# SLC34A1 – Sodium-dependent phosphate transport protein 2A, Homo sapiens

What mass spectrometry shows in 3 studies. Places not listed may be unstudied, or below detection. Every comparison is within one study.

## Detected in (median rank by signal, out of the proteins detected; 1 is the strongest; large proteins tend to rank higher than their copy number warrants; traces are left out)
• kidney tubules	rank 2700 of 5000 (1 study)
• kidney tubulointerstitium	rank 4300 of 6800 (1 study)
• kidney	rank 4400 of 6400 (1 study)